Dcc, Netrin receptor DCC, Rattus norvegicus

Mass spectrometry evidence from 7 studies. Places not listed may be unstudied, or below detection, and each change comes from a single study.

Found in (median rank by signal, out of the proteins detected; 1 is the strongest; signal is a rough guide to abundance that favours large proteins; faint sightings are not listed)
  hippocampus [no. 2700 of 5600 (5 studies, 2300 to 4800)]
  frontal cortex [no. 4500 of 6700 (1 study)]
  neurointermediate lobe of pituitary [no. 4700 of 6800 (1 study)]